## Zfp997 (Uncharacterized protein), Mus musculus

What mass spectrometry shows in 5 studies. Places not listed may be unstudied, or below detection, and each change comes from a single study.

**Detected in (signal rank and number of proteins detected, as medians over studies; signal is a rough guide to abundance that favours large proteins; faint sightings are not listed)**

spermatogonia: no. 2900 of 4600 (1 study)
gastruloids: no. 3100 of 5000 (1 study)
embryonic stem cells: no. 4200 of 7000 (2 studies, 3500 to 4900)

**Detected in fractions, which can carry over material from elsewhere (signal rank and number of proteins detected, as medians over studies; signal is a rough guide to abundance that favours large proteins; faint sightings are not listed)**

embryonic stem cells, chromatin: no. 1500 of 7900 (1 study)

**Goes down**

mouse embryonic stem cell-derived gastruloids | 72 h vs 0 h | 3× (n=3)
mouse embryonic stem cell-derived gastruloids | 96 h vs 0 h | 6.5× (n=3)
mouse embryonic stem cell-derived gastruloids | 120 h vs 0 h | 4.8× (n=3)